**Plasma sphingolipids in aged mice returned to a control diet after serine/glycine depletion**

Male C57BL/6J mice were fed a diet lacking serine and glycine for a year, then either kept on it or switched back to a normal control diet for four months, and plasma sphingolipids were measured by targeted LC-MS/MS. Low serine pushes serine palmitoyltransferase to use alanine, producing 1-deoxysphingolipids that lack the C1 hydroxyl and cannot be degraded normally.

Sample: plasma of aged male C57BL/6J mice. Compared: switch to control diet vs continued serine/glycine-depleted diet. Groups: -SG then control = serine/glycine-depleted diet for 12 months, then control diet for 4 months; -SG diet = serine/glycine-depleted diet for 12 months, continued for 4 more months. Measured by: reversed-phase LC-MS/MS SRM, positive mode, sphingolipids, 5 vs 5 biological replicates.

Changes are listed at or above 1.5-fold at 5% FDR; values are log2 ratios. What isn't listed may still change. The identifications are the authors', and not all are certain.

Of 40 compounds compared, none was higher and 1 lower in “-SG then control” than in “-SG diet”.

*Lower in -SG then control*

| name | log2 ratio |
| --- | --- |
| Cer 18:0;O/18:0 | -1.8 |

A species that falls on returning to the control diet is a 1-deoxydihydroceramide (1-deoxysphinganine with an 18:0 acyl chain), consistent with restored serine reducing alanine use by serine palmitoyltransferase.